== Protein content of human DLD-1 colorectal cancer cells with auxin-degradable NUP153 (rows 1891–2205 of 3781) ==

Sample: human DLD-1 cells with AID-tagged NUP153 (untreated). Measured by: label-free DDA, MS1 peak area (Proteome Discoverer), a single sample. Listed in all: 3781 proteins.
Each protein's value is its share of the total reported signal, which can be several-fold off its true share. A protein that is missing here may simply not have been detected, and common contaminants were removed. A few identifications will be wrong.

1891. PTPN1: 35 ppm
1892. UFD1: 35 ppm
1893. S100A13: 35 ppm
1894. SEC24B: 35 ppm
1895. MRPS7: 35 ppm
1896. GNL1: 35 ppm
1897. YARS2: 35 ppm
1898. RAB5B: 35 ppm
1899. NAE1: 35 ppm
1900. USP15: 34 ppm
1901. MRPL58: 34 ppm
1902. TP53BP1: 34 ppm
1903. RRP1: 34 ppm
1904. PAWR: 34 ppm
1905. PLOD1: 34 ppm
1906. WDR75: 34 ppm
1907. ANKRD22: 34 ppm
1908. XAB2: 34 ppm
1909. ADAM9: 34 ppm
1910. RPE: 34 ppm
1911. RAB8B: 34 ppm
1912. RRP15: 34 ppm
1913. GATD1: 34 ppm
1914. ATAD3B: 34 ppm
1915. CHAMP1: 34 ppm
1916. ROCK1: 34 ppm
1917. DCUN1D5: 33 ppm
1918. YBX3: 33 ppm
1919. CHMP5: 33 ppm
1920. SIL1: 33 ppm
1921. DDX23: 33 ppm
1922. ARMC6: 33 ppm
1923. GOLGA2: 33 ppm
1924. DUSP12: 33 ppm
1925. MAP2K1: 33 ppm
1926. GTF3C5: 33 ppm
1927. TIAL1: 33 ppm
1928. RMDN1: 33 ppm
1929. NIFK: 33 ppm
1930. CLUH: 33 ppm
1931. DIABLO: 33 ppm
1932. MRPS27: 33 ppm
1933. NSA2: 33 ppm
1934. FECH: 33 ppm
1935. F3: 33 ppm
1936. AKAP8L: 33 ppm
1937. GDI1: 33 ppm
1938. PPHLN1: 33 ppm
1939. MAL2: 33 ppm
1940. LPP: 32 ppm
1941. DUSP3: 32 ppm
1942. ELMOD2: 32 ppm
1943. POLR1A: 32 ppm
1944. NUP43: 32 ppm
1945. IMP3: 32 ppm
1946. IMPDH1: 32 ppm
1947. PWP1: 32 ppm
1948. UTP15: 32 ppm
1949. CIAO2B: 32 ppm
1950. ENSA: 32 ppm
1951. CLIP1: 32 ppm
1952. TAX1BP3: 32 ppm
1953. PCCB: 32 ppm
1954. TCEA1: 32 ppm
1955. VILL: 32 ppm
1956. CSNK2A1: 32 ppm
1957. MSH2: 32 ppm
1958. GINS4: 32 ppm
1959. ATL3: 32 ppm
1960. PNKP: 32 ppm
1961. MYCBP: 32 ppm
1962. MRPL19: 32 ppm
1963. PUM1: 32 ppm
1964. NUP107: 32 ppm
1965. RAB35: 32 ppm
1966. CLINT1: 31 ppm
1967. NFKB1: 31 ppm
1968. OSBPL8: 31 ppm
1969. TBCE: 31 ppm
1970. SPCS3: 31 ppm
1971. EGFR: 31 ppm
1972. MRPS35: 31 ppm
1973. CLN6: 31 ppm
1974. CTSA: 31 ppm
1975. CUL4A: 31 ppm
1976. MAP2K2: 31 ppm
1977. SKIC8: 31 ppm
1978. RTN3: 31 ppm
1979. FNDC3A: 31 ppm
1980. EIF1AX: 31 ppm
1981. LSM1: 31 ppm
1982. ELP1: 31 ppm
1983. PPP6R3: 31 ppm
1984. COX7C: 30 ppm
1985. PRSS8: 30 ppm
1986. UBXN4: 30 ppm
1987. CPVL: 30 ppm
1988. CSTF3: 30 ppm
1989. SEC11A: 30 ppm
1990. RIDA: 30 ppm
1991. FIS1: 30 ppm
1992. CASK: 30 ppm
1993. HCCS: 30 ppm
1994. UBLCP1: 30 ppm
1995. PPP2R5C: 30 ppm
1996. APP: 30 ppm
1997. ADAM10: 30 ppm
1998. CLPTM1: 30 ppm
1999. UTP6: 30 ppm
2000. COPS7A: 30 ppm
2001. MRPL47: 30 ppm
2002. CCDC134: 30 ppm
2003. DPP7: 30 ppm
2004. GTF3C4: 30 ppm
2005. EML4: 30 ppm
2006. BCAM: 30 ppm
2007. ARAP1: 30 ppm
2008. LARS2: 30 ppm
2009. DAG1: 29 ppm
2010. PUS7: 29 ppm
2011. PPM1B: 29 ppm
2012. TIPRL: 29 ppm
2013. MRPL53: 29 ppm
2014. TSPAN13: 29 ppm
2015. GNA13: 29 ppm
2016. ARL1: 29 ppm
2017. SNAP23: 29 ppm
2018. COPS7B: 29 ppm
2019. LYPLA2: 29 ppm
2020. TNS3: 29 ppm
2021. PTMS: 29 ppm
2022. ARMT1: 29 ppm
2023. GALNT2: 29 ppm
2024. CD47: 29 ppm
2025. LAS1L: 29 ppm
2026. MIA3: 28 ppm
2027. SRSF4: 28 ppm
2028. QRICH1: 28 ppm
2029. AP3M1: 28 ppm
2030. TRIM16: 28 ppm
2031. RELCH: 28 ppm
2032. STRN3: 28 ppm
2033. UBE2G2: 28 ppm
2034. PYGB: 28 ppm
2035. NXN: 28 ppm
2036. POLDIP3: 28 ppm
2037. YLPM1: 28 ppm
2038. PIH1D1: 28 ppm
2039. NDUFB5: 28 ppm
2040. GSDMD: 28 ppm
2041. STARD10: 28 ppm
2042. TTC9C: 28 ppm
2043. ZRANB2: 28 ppm
2044. XRCC1: 28 ppm
2045. GUK1: 28 ppm
2046. PPCS: 28 ppm
2047. CBFB: 28 ppm
2048. NDUFV2: 28 ppm
2049. WDHD1: 27 ppm
2050. EMC7: 27 ppm
2051. IVD: 27 ppm
2052. YTHDC1: 27 ppm
2053. NDUFB11: 27 ppm
2054. MRPL14: 27 ppm
2055. DCTD: 27 ppm
2056. FKBP9: 27 ppm
2057. ACTR1B: 27 ppm
2058. MPRIP: 27 ppm
2059. ARL3: 27 ppm
2060. CWC15: 27 ppm
2061. BID: 27 ppm
2062. TRMT1L: 27 ppm
2063. AUP1: 27 ppm
2064. DNAAF10: 27 ppm
2065. SUMO3: 27 ppm
2066. SDCBP: 27 ppm
2067. MRPL43: 27 ppm
2068. PPFIBP1: 27 ppm
2069. ADI1: 27 ppm
2070. TMTC3: 27 ppm
2071. MAPK14: 27 ppm
2072. PPWD1: 27 ppm
2073. CAB39: 27 ppm
2074. PPP2R5E: 27 ppm
2075. POLDIP2: 27 ppm
2076. EMC2: 26 ppm
2077. COMTD1: 26 ppm
2078. UTP18: 26 ppm
2079. NUCB1: 26 ppm
2080. EIF2B2: 26 ppm
2081. TSPAN1: 26 ppm
2082. TAP2: 26 ppm
2083. MYO18A: 26 ppm
2084. ARHGAP32: 26 ppm
2085. STK24: 26 ppm
2086. H1-0: 26 ppm
2087. AAAS: 26 ppm
2088. PCCA: 26 ppm
2089. CHP1: 26 ppm
2090. NDUFAF4: 26 ppm
2091. MRPL2: 26 ppm
2092. DDT: 26 ppm
2093. NRBP1: 26 ppm
2094. SNTB1: 26 ppm
2095. RALA: 26 ppm
2096. NOL9: 26 ppm
2097. IFT25: 26 ppm
2098. NUP160: 26 ppm
2099. MRPL21: 26 ppm
2100. HSP90AA2P: 26 ppm
2101. NDRG3: 26 ppm
2102. NFU1: 26 ppm
2103. LARP1: 26 ppm
2104. LPCAT1: 26 ppm
2105. PPP2R1B: 26 ppm
2106. TMED4: 26 ppm
2107. TMX3: 26 ppm
2108. SEC24A: 26 ppm
2109. MSI2: 26 ppm
2110. NPTN: 26 ppm
2111. ATP6V1G1: 26 ppm
2112. VWA8: 26 ppm
2113. GLRX5: 25 ppm
2114. PPP1R8: 25 ppm
2115. GATAD2B: 25 ppm
2116. EXOSC4: 25 ppm
2117. SAR1B: 25 ppm
2118. MAVS: 25 ppm
2119. TMX2: 25 ppm
2120. DHX36: 25 ppm
2121. ELOVL1: 25 ppm
2122. NUP35: 25 ppm
2123. RBM15: 25 ppm
2124. HERC4: 25 ppm
2125. SART1: 25 ppm
2126. SNX9: 25 ppm
2127. PSMG1: 25 ppm
2128. ANK3: 25 ppm
2129. DYNLT1: 25 ppm
2130. MTX2: 25 ppm
2131. TIMM10: 25 ppm
2132. FIP1L1: 25 ppm
2133. POLR2H: 25 ppm
2134. WDR18: 25 ppm
2135. ANKFY1: 25 ppm
2136. DBT: 25 ppm
2137. ACSF2: 25 ppm
2138. DPF2: 25 ppm
2139. WTAP: 25 ppm
2140. GAA: 25 ppm
2141. SCAMP4: 25 ppm
2142. RPIA: 24 ppm
2143. FKBP5: 24 ppm
2144. RCL1: 24 ppm
2145. GDAP1: 24 ppm
2146. APOBEC3C: 24 ppm
2147. WDR26: 24 ppm
2148. NUFIP2: 24 ppm
2149. BRI3BP: 24 ppm
2150. BMS1: 24 ppm
2151. DDX56: 24 ppm
2152. SRP19: 24 ppm
2153. LUC7L: 24 ppm
2154. RPL7L1: 24 ppm
2155. LRRC40: 24 ppm
2156. NARS2: 24 ppm
2157. FAM162A: 24 ppm
2158. RDH14: 24 ppm
2159. AP1M1: 24 ppm
2160. MRE11: 24 ppm
2161. FMR1: 24 ppm
2162. VPS4A: 24 ppm
2163. SEPTIN8: 24 ppm
2164. IPO8: 24 ppm
2165. DRAP1: 24 ppm
2166. ESRP2: 24 ppm
2167. GOPC: 24 ppm
2168. SCYL1: 24 ppm
2169. CASP3: 24 ppm
2170. PRKACA: 24 ppm
2171. PTTG1IP: 24 ppm
2172. GIGYF2: 24 ppm
2173. HLA-A: 24 ppm
2174. SP1: 24 ppm
2175. DDX54: 24 ppm
2176. RNF20: 24 ppm
2177. BAIAP2L1: 24 ppm
2178. LAMTOR3: 23 ppm
2179. ARF3: 23 ppm
2180. GPX8: 23 ppm
2181. PREB: 23 ppm
2182. TARS2: 23 ppm
2183. MTX1: 23 ppm
2184. DNAJC11: 23 ppm
2185. EXOSC10: 23 ppm
2186. ARGLU1: 23 ppm
2187. HIP1R: 23 ppm
2188. RAB13: 23 ppm
2189. ZCCHC8: 23 ppm
2190. PRTFDC1: 23 ppm
2191. GCAT: 23 ppm
2192. GLMN: 23 ppm
2193. TACC1: 23 ppm
2194. ARFGAP2: 23 ppm
2195. FAHD1: 23 ppm
2196. TPD52L1: 23 ppm
2197. PKN2: 23 ppm
2198. ICAM1: 23 ppm
2199. GATC: 23 ppm
2200. REPS1: 23 ppm
2201. VPS45: 23 ppm
2202. GOLGA5: 22 ppm
2203. MRPS11: 22 ppm
2204. SEH1L: 22 ppm
2205. TTC19: 22 ppm